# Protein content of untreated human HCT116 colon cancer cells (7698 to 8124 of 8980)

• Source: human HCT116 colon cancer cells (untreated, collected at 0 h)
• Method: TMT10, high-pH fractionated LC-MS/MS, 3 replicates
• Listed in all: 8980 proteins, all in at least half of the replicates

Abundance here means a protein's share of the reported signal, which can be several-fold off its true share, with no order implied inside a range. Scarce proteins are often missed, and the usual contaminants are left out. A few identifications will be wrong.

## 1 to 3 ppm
ATP-binding cassette sub-family C member 5 (ABCC5); Acyl-CoA-binding domain-containing protein 7 (ACBD7); Actin maturation protease (ACTMAP); Probable inactive tRNA-specific adenosine deaminase-like protein 3 (ADAT3); Apoptosis-enhancing nuclease (AEN); Actin filament-associated protein 1-like 1 (AFAP1L1); N(4)-(beta-N-acetylglucosaminyl)-L-asparaginase (AGA); Alkylglycerol monooxygenase (AGMO); Cytosolic carboxypeptidase 1 (AGTPBP1); AKT-interacting protein (AKTIP); Aldehyde dehydrogenase family 3 member B1 (ALDH3B1); Dol-P-Man:Man(7)GlcNAc(2)-PP-Dol alpha-1,6-mannosyltransferase (ALG12); Alpha-ketoglutarate-dependent dioxygenase alkB homolog 7, mitochondrial (ALKBH7); Probable imidazolonepropionase (AMDHD1); Anaphase-promoting complex subunit 11 (ANAPC11); Angiopoietin-related protein 2 (ANGPTL2); Ankyrin repeat domain-containing protein 13C (ANKRD13C); Ankyrin repeat domain-containing protein 26 (ANKRD26); AP-4 complex subunit sigma-1 (AP4S1); AP-5 complex subunit sigma-1 (AP5S1); Amyloid-beta A4 precursor protein-binding family A member 3 (APBA3); Apoptosis-resistant E3 ubiquitin protein ligase 1 (AREL1); ADP-ribosylation factor 3 (ARF3).
Rho GTPase-activating protein 45 (ARHGAP45); Rho GDP-dissociation inhibitor 2 (ARHGDIB); Rho guanine nucleotide exchange factor 26 (ARHGEF26); Protein ARV1 (ARV1); Single-strand DNA endonuclease ASTE1 (ASTE1); Ubiquitin-like-conjugating enzyme ATG10 (ATG10); Sarcoplasmic/endoplasmic reticulum calcium ATPase 3 (ATP2A3); Ataxin-7-like protein 3 (ATXN7L3); Axin-1 (AXIN1); N-acetyllactosaminide beta-1,3-N-acetylglucosaminyltransferase 2 (B3GNT2); Beta-1,4 N-acetylgalactosaminyltransferase 1 (B4GALNT1); Beta-secretase 2 (BACE2); BBSome complex member BBS1 (BBS1); BBSome complex member BBS2 (BBS2); BBSome complex member BBS4 (BBS4); Protein PTHB1 (BBS9); Transcription factor TFIIIB component B'' homolog (BDP1); Butyrophilin subfamily 2 member A1 (BTN2A1); UPF0547 protein C16orf87 (C16orf87); Uncharacterized protein C1orf226 (C1orf226); Protein C1orf43 (C1orf43); C2 domain-containing protein 2 (C2CD2); Complement C3 (C3).
Complement C4-A (C4A/C4B); UPF0462 protein C4orf33 (C4orf33); Uncharacterized protein C5orf34 (C5orf34); Uncharacterized protein C6orf47 (C6orf47); Carbonic anhydrase 5B, mitochondrial (CA5B); Carbonic anhydrase-related protein (CA8); Voltage-dependent L-type calcium channel subunit beta-3 (CACNB3); Calcium-dependent secretion activator 2 (CADPS2); Calmodulin-lysine N-methyltransferase (CAMKMT); Caspase recruitment domain-containing protein 10 (CARD10); E3 ubiquitin-protein ligase CBL-B (CBLB); Coiled-coil domain-containing protein 106 (CCDC106); Coiled-coil domain-containing protein 167 (CCDC167); Coiled-coil domain-containing protein 28A (CCDC28A); Coiled-coil domain-containing protein 32 (CCDC32); Coiled-coil domain-containing protein 77 (CCDC77); Cyclin-F (CCNF); CD82 antigen (CD82); CD99 antigen (CD99); Cdc42 effector protein 1 (CDC42EP1); Cdc42 effector protein 2 (CDC42EP2); CDC42 small effector protein 2 (CDC42SE2); Cell division cycle-associated protein 7 (CDCA7).
Cyclin-dependent kinase inhibitor 1B (CDKN1B); Cyclin-dependent kinase inhibitor 1C (CDKN1C); Phosphatidate cytidylyltransferase 1 (CDS1); Centrosomal AT-AC splicing factor (CENATAC); Centromere protein O (CENPO); Centromere protein P (CENPP); Centrosomal protein of 164 kDa (CEP164); Centrosomal protein of 57 kDa (CEP57); Centrosomal protein of 89 kDa (CEP89); Inactive glycosyltransferase 25 family member 3 (CERCAM); Charged multivesicular body protein 4c (CHMP4C); N-chimaerin (CHN1); Cholinephosphotransferase 1 (CHPT1); Chloride channel protein 2 (CLCN2); H(+)/Cl(-) exchange transporter 5 (CLCN5); Chloride intracellular channel protein 3 (CLIC3); CAP-Gly domain-containing linker protein 4 (CLIP4); Dual specificity protein kinase CLK4 (CLK4); Nuclear envelope phosphatase-regulatory subunit 1 (CNEP1R1); Connector enhancer of kinase suppressor of ras 1 (CNKSR1); Centlein (CNTLN); Cytochrome c oxidase assembly factor 5 (COA5); Collagen alpha-2(V) chain (COL5A2).
Catechol O-methyltransferase domain-containing protein 1 (COMTD1); Coenzyme Q-binding protein COQ10 homolog B, mitochondrial (COQ10B/COQ10A); Cytochrome c oxidase assembly protein COX11, mitochondrial (COX11); Cytochrome c oxidase assembly protein COX18, mitochondrial (COX18); Cytochrome c oxidase subunit 6A1, mitochondrial (COX6A1); Carboxypeptidase E (CPE); Cytokine receptor-like factor 1 (CRLF1); CREB-regulated transcription coactivator 3 (CRTC3); CTD small phosphatase-like protein (CTDSPL); Cathepsin L2 (CTSV); CXXC-type zinc finger protein 5 (CXXC5); Cytohesin-3 (CYTH3); DALR anticodon-binding domain-containing protein 3 (DALRD3); Protein DBF4 homolog A (DBF4); Dysbindin domain-containing protein 1 (DBNDD1); Deformed epidermal autoregulatory factor 1 homolog (DEAF1); DENN domain-containing protein 11 (DENND11); DENN domain-containing protein 5A (DENND5A); Diacylglycerol kinase eta (DGKH); Diacylglycerol kinase theta (DGKQ); Distal membrane-arm assembly complex protein 1 (DMAC1); ATP synthase subunit s, mitochondrial (DMAC2L); DnaJ homolog subfamily C member 24 (DNAJC24).
Dynein axonemal light chain 4 (DNAL4); Probable E3 ubiquitin-protein ligase DTX3 (DTX3); tRNA-dihydrouridine(20a/20b) synthase [NAD(P)+]-like (DUS4L); Cytoplasmic dynein 1 intermediate chain 1 (DYNC1I1); Cytoplasmic dynein 2 intermediate chain 1 (DYNC2I1); Transcription factor E2F6 (E2F6); Transcription factor E4F1 (E4F1); Extracellular matrix protein 1 (ECM1); EEIG family member 2 (EEIG2); EGF-containing fibulin-like extracellular matrix protein 1 (EFEMP1); ETS homologous factor (EHF); Eukaryotic translation initiation factor 4E-binding protein 1 (EIF4EBP1); ETS domain-containing protein Elk-3 (ELK3); Ectoderm-neural cortex protein 1 (ENC1); Nucleoside diphosphate phosphatase ENTPD5 (ENTPD5); Elongin BC and Polycomb repressive complex 2-associated protein (EPOP); Serine/threonine-protein kinase/endoribonuclease IRE1 (ERN1); Protein C-ets-1 (ETS1); Exostosin-1 (EXT1); Histone-lysine N-methyltransferase EZH1 (EZH1); Coagulation factor XIII A chain (F13A1); Protein FAM117B (FAM117B); Protein FAM185A (FAM185A).
Protein FAM199X (FAM199X); Extracellular serine/threonine protein kinase FAM20C (FAM20C); Uncharacterized protein FAM241A (FAM241A); Protein FAM241B (FAM241B); Protein FAM98C (FAM98C); Fanconi-associated nuclease 1 (FAN1); F-box/LRR-repeat protein 14 (FBXL14); F-box/WD repeat-containing protein 2 (FBXW2); Ferredoxin-2, mitochondrial (FDX2); FYVE, RhoGEF and PH domain-containing protein 6 (FGD6); FHF complex subunit HOOK-interacting protein 2B (FHIP2B); Flt3-interacting zinc finger protein 1 (FIZ1); Forkhead box protein M1 (FOXM1); FAD-dependent oxidoreductase domain-containing protein 2 (FOXRED2); FERM domain-containing protein 4B (FRMD4B); GRB2-associated and regulator of MAPK protein 1 (GAREM1); GAS2-like protein 3 (GAS2L3); Growth arrest-specific protein 6 (GAS6); GDP-D-glucose phosphorylase 1 (GDPGP1); Glucose-fructose oxidoreductase domain-containing protein 2 (GFOD2); Glycoprotein integral membrane protein 1 (GINM1); G kinase-anchoring protein 1 (GKAP1); Glycine dehydrogenase (decarboxylating), mitochondrial (GLDC).
Guanine nucleotide-binding protein subunit beta-5 (GNB5); N-acetylglucosamine-1-phosphotransferase subunits alpha/beta (GNPTAB); Glycerol-3-phosphate acyltransferase 2, mitochondrial (GPAT2); Integral membrane protein GPR180 (GPR180); Growth factor receptor-bound protein 7 (GRB7); G protein-coupled receptor kinase 5 (GRK5); General transcription factor II-I repeat domain-containing protein 1 (GTF2IRD1); ATP synthase peripheral stalk subunit OSCP, mitochondrial (H7C0C1); Hyaluronan and proteoglycan link protein 3 (HAPLN3); Headcase protein homolog (HECA); HIG1 domain family member 1A, mitochondrial (HIGD1A); Homeobox-containing protein 1 (HMBOX1); Histamine N-methyltransferase (HNMT); Hippocalcin-like protein 4 (HPCAL4); Heat shock factor protein 2 (HSF2); Immediate early response 3-interacting protein 1 (IER3IP1); Interferon-induced helicase C domain-containing protein 1 (IFIH1); Interferon gamma receptor 1 (IFNGR1); Interferon regulatory factor 2 (IRF2); Interferon regulatory factor 9 (IRF9); KICSTOR complex protein ITFG2 (ITFG2); Integrin beta-1-binding protein 1 (ITGB1BP1); Inositol-trisphosphate 3-kinase B (ITPKB).
Protein Jade-1 (JADE1); Transcription factor Jun (JUN); KATNB1-like protein 1 (KATNBL1); Kelch repeat and BTB domain-containing protein 11 (KBTBD11); Kelch repeat and BTB domain-containing protein 8 (KBTBD8); BTB/POZ domain-containing protein KCTD12 (KCTD12); BTB/POZ domain-containing protein KCTD18 (KCTD18); Lysine-specific demethylase 4C (KDM4C); Ketohexokinase (KHK); Uncharacterized protein KIAA0513 (KIAA0513); E3 SUMO-protein ligase KIAA1586 (KIAA1586); Kinesin-like protein KIF3C (KIF3C); Krueppel-like factor 3 (KLF3); Kelch domain-containing protein 2 (KLHDC2); Kelch-like protein 18 (KLHL18); Keratinocyte-associated protein 3 (KRTCAP3); Lymphoid enhancer-binding factor 1 (LEF1); Leukocyte receptor cluster member 9 (LENG9); Leptin receptor overlapping transcript-like 1 (LEPROTL1); Leucine-rich repeats and immunoglobulin-like domains protein 3 (LRIG3); Latent-transforming growth factor beta-binding protein 4 (LTBP4); Lymphocyte antigen 75 (LY75/CD302); LysM and putative peptidoglycan-binding domain-containing protein 3 (LYSMD3).
Lysosomal-trafficking regulator (LYST); Lysozyme C (LYZ); Leucine zipper putative tumor suppressor 1 (LZTS1); Melanoma-associated antigen 1 (MAGEA1); Melanoma-associated antigen 11 (MAGEA11); Melanoma-associated antigen 2 (MAGEA2); Glycoprotein endo-alpha-1,2-mannosidase (MANEA); Mitogen-activated protein kinase kinase kinase 5 (MAP3K5); E3 ubiquitin-protein ligase MARCHF7 (MARCHF7); Serine/threonine-protein kinase MARK1 (MARK1); MARVEL domain-containing protein 3 (MARVELD3); Microtubule-associated serine/threonine-protein kinase 2 (MAST2); Microtubule-associated serine/threonine-protein kinase 3 (MAST3); MBT domain-containing protein 1 (MBTD1); Methylmalonyl-CoA epimerase, mitochondrial (MCEE); MAPK regulated corepressor interacting protein 2 (MCRIP2); Mesoderm-specific transcript homolog protein (MEST); Protein N-lysine methyltransferase METTL21A (METTL21A); tRNA N(3)-cytidine methyltransferase METTL6 (METTL6); RNA-binding E3 ubiquitin-protein ligase MEX3C (MEX3C); Major facilitator superfamily domain-containing protein 12 (MFSD12); Uncharacterized protein MISP3 (MISP3); Tectonic-like complex member MKS1 (MKS1).
Protein AF-17 (MLLT6); DBH-like monooxygenase protein 1 (MOXD1); M-phase phosphoprotein 9 (MPHOSPH9); Melanoregulin (MREG); MRN complex-interacting protein (MRNIP); Maestro heat-like repeat-containing protein family member 6 (MROH6); Large ribosomal subunit protein mL42 (MRPL42); NADH-ubiquinone oxidoreductase chain 1 (MT-ND1); Mitochondrial fission process protein 1 (MTFP1); Mitochondrial fission regulator 1-like (MTFR1L); Beta-soluble NSF attachment protein (NAPB); Alpha/beta-tubulin-N-acetyltransferase 9 (NAT9); NEDD4 family-interacting protein 1 (NDFIP1); Endoplasmic reticulum membrane sensor NFE2L1 (NFE2L1); Nuclear factor 1 A-type (NFIA); NF-kappa-B inhibitor-like protein 1 (NFKBIL1); Nuclear transcription factor Y subunit alpha (NFYA); Magnesium transporter NIPA2 (NIPA2); Nucleolar protein 4-like (NOL4L); BOS complex subunit NOMO1 (NOMO1); Neurogenic locus notch homolog protein 3 (NOTCH3); Nephrocystin-4 (NPHP4); Nuclear receptor subfamily 1 group D member 1 (NR1D1).
Nuclear receptor subfamily 2 group C member 1 (NR2C1); 8-oxo-dGDP phosphatase NUDT18 (NUDT18); Uridine diphosphate glucose pyrophosphatase NUDT22 (NUDT22); Oxysterol-binding protein-related protein 7 (OSBPL7); Protein OSCP1 (OSCP1); Phosphofurin acidic cluster sorting protein 2 (PACS2); Partner and localizer of BRCA2 (PALB2); Paralemmin-3 (PALM3); Partitioning defective 6 homolog gamma (PARD6G); Protein mono-ADP-ribosyltransferase PARP10 (PARP10); Protein mono-ADP-ribosyltransferase PARP16 (PARP16); Pre-B-cell leukemia transcription factor 3 (PBX3); Protocadherin gamma-A10 (PCDHGA10/PCDHGA4); High affinity cAMP-specific and IBMX-insensitive 3',5'-cyclic phosphodiesterase 8A (PDE8A); E3 ubiquitin-protein ligase PDZRN3 (PDZRN3); Sesquipedalian-1 (PHETA1); PHD finger protein 12 (PHF12); Pleckstrin homology-like domain family B member 3 (PHLDB3); ATP-dependent DNA helicase PIF1 (PIF1); Phosphoinositide 3-kinase adapter protein 1 (PIK3AP1); Cytosolic phospholipase A2 beta (PLA2G4B/JMJD7); 1-phosphatidylinositol 4,5-bisphosphate phosphodiesterase delta-1 (PLCD1); Inactive phospholipase C-like protein 2 (PLCL2).
Pleckstrin homology domain-containing family A member 2 (PLEKHA2); Pleckstrin homology domain-containing family A member 3 (PLEKHA3); Pleckstrin homology domain-containing family A member 7 (PLEKHA7); Phospholipid phosphatase 1 (PLPP1); Peroxisome proliferator-activated receptor gamma (PPARG); Protein phosphatase 1H (PPM1H); Protein phosphatase 1L (PPM1L); Protein phosphatase 1 regulatory subunit 12B (PPP1R12B); 5'-AMP-activated protein kinase catalytic subunit alpha-2 (PRKAA2); Serine/threonine-protein kinase D1 (PRKD1); Serine/threonine-protein kinase D3 (PRKD3); Paired mesoderm homeobox protein 1 (PRRX1); Presenilin-2 (PSEN2); Proline/serine-rich coiled-coil protein 1 (PSRC1); tRNA pseudouridine synthase-like 1 (PUSL1); PWWP domain-containing DNA repair factor 3A (PWWP3A); PX domain-containing protein 1 (PXDC1); R3H domain-containing protein 2 (R3HDM2); Rab-3A-interacting protein (RAB3IP); Guanine nucleotide exchange factor MSS4 (RABIF); DNA repair protein RAD51 homolog 2 (RAD51B); Rap1 GTPase-activating protein 2 (RAP1GAP2); Rap guanine nucleotide exchange factor 1 (RAPGEF1).
Retinoic acid receptor alpha (RARA); Ras association domain-containing protein 3 (RASSF3); Calcipressin-1 (RCAN1); Calcipressin-3 (RCAN3); REST corepressor 2 (RCOR2); Receptor expression-enhancing protein 3 (REEP3); DNA-binding protein REPIN1 (REPIN1); Retroelement silencing factor 1 (RESF1); DNA repair protein REV1 (REV1); E3 ubiquitin-protein ligase rififylin (RFFL); Transcription factor RFX3 (RFX3); Regucalcin (RGN); RanBP2-like and GRIP domain-containing protein 3 (RGPD3); Rhomboid domain-containing protein 2 (RHBDD2); E3 ubiquitin-protein ligase RNF115 (RNF115); E3 ubiquitin-protein ligase RNF146 (RNF146); E3 ubiquitin-protein ligase RNFT1 (RNFT1); Reactive oxygen species modulator 1 (ROMO1); RWD domain-containing protein 3 (RWDD3); Ribitol-5-phosphate xylosyltransferase 1 (RXYLT1); Sal-like protein 1 (SALL1); Store-operated calcium entry-associated regulatory factor (SARAF); Specifically androgen-regulated gene protein (SARG).
SCAN domain-containing protein 1 (SCAND1); Plasminogen activator inhibitor 1 (SERPINE1); N-lysine methyltransferase SETD6 (SETD6); Vesicle transport protein SFT2C (SFT2D3); Beta-sarcoglycan (SGCB); SH2 domain-containing protein 5 (SH2D5); Protein Shroom4 (SHROOM4); SID1 transmembrane family member 2 (SIDT2); Single Ig IL-1-related receptor (SIGIRR); Homeobox protein SIX5 (SIX5); Excitatory amino acid transporter 1 (SLC1A3); Solute carrier family 25 member 36 (SLC25A36); Solute carrier family 25 member 44 (SLC25A44); Long-chain fatty acid transport protein 3 (SLC27A3); Proton myo-inositol cotransporter (SLC2A13); UDP-galactose translocator (SLC35A2); Solute carrier family 35 member F2 (SLC35F2); Sodium- and chloride-dependent creatine transporter 1 (SLC6A8); Y+L amino acid transporter 2 (SLC7A6); Sodium/hydrogen exchanger 1 (SLC9A1); Sphingomyelin phosphodiesterase 2 (SMPD2); Cyclic GMP-AMP phosphodiesterase SMPDL3A (SMPDL3A); Single-strand selective monofunctional uracil DNA glycosylase (SMUG1).
Transcription factor SOX-13 (SOX13); Sprouty-related, EVH1 domain-containing protein 2 (SPRED2); SRC kinase signaling inhibitor 1 (SRCIN1); Serine racemase (SRR); SRR1-like protein (SRRD); Calcium-responsive transactivator (SS18L1); Stanniocalcin-2 (STC2); Metalloreductase STEAP2 (STEAP2); Serine/threonine-protein kinase 16 (STK16); Serine/threonine-protein kinase 17A (STK17A); Transcription initiation protein SPT3 homolog (SUPT3H); KICSTOR complex protein SZT2 (SZT2); Transcription initiation factor TFIID subunit 13 (TAF13); Transport and Golgi organization protein 2 homolog (TANGO2); 3'-5' RNA nuclease TATDN2 (TATDN2); TBCC domain-containing protein 1 (TBCCD1); Transforming growth factor beta regulator 1 (TBRG1); Transcription elongation factor A protein 2 (TCEA2); Transcriptional enhancer factor TEF-5 (TEAD3); Tectonin beta-propeller repeat-containing protein 1 (TECPR1); Tubulin epsilon and delta complex protein 2 (TEDC2); Terminal nucleotidyltransferase 4A (TENT4A); Methylcytosine dioxygenase TET2 (TET2).
Protransforming growth factor alpha (TGFA); Thrombospondin-4 (THBS4); Protein THEMIS2 (THEMIS2); Mitochondrial import inner membrane translocase subunit Tim8 B (TIMM8B); Tubulointerstitial nephritis antigen-like (TINAGL1); Thymidine kinase 2, mitochondrial (TK2); Transmembrane protein 131-like (TMEM131L); BOS complex subunit TMEM147 (TMEM147); Transmembrane protein 168 (TMEM168); Transmembrane protein 59 (TMEM59); Trimethyllysine dioxygenase, mitochondrial (TMLHE); Torsin-2A (TOR2A); Tubulin polyglutamylase complex subunit 1 (TPGS1); Tubulin polymerization-promoting protein family member 3 (TPPP3); E3 ubiquitin ligase TRAF3IP2 (TRAF3IP2); Trafficking protein particle complex subunit 6A (TRAPPC6A); Thyrotropin-releasing hormone-degrading ectoenzyme (TRHDE); E3 ubiquitin-protein ligase TRIM8 (TRIM8); Probable tRNA (uracil-O(2)-)-methyltransferase (TRMT44); Tastin (TROAP); tRNA-splicing endonuclease subunit Sen15 (TSEN15); Tsukushi (TSKU); Tetraspanin-5 (TSPAN5).
Pre-rRNA-processing protein TSR2 homolog (TSR2); Protein tweety homolog 3 (TTYH3); Tuftelin (TUFT1); Thioredoxin domain-containing protein 11 (TXNDC11); Thioredoxin domain-containing protein 15 (TXNDC15); Ubiquitin-conjugating enzyme E2 J2 (UBE2J2); Ubiquitin domain-containing protein 1 (UBTD1); UBX domain-containing protein 2A (UBXN2A); Ubiquitin carboxyl-terminal hydrolase 43 (USP43); Vesicle-associated membrane protein 4 (VAMP4); Protein VCF1 (VCF1); Vacuolar protein sorting-associated protein 54 (VPS54); V-set and immunoglobulin domain-containing protein 10 (VSIG10); WD repeat and FYVE domain-containing protein 2 (WDFY2); WD repeat-containing protein 20 (WDR20); Serine/threonine-protein kinase WNK2 (WNK2); Zinc finger and BTB domain-containing protein 41 (ZBTB41); Zinc finger and BTB domain-containing protein 9 (ZBTB9); AN1-type zinc finger protein 2B (ZFAND2B); Zinc finger protein 16 (ZNF16); Zinc finger protein 195 (ZNF195); Zinc finger protein 235 (ZNF235); Zinc finger protein 264 (ZNF264).
Zinc finger protein 286A (ZNF286A/ZNF286B); Zinc finger protein 35 (ZNF35); Zinc finger protein 410 (ZNF410); Zinc finger protein 444 (ZNF444); Zinc finger protein 496 (ZNF496); Zinc finger protein 511 (ZNF511); Zinc finger protein 561 (ZNF561); Zinc finger protein 562 (ZNF562); Zinc finger protein 597 (ZNF597); Zinc finger protein 670 (ZNF670); Zinc finger protein 672 (ZNF672); Zinc finger protein 696 (ZNF696); Zinc finger protein 92 (ZNF92).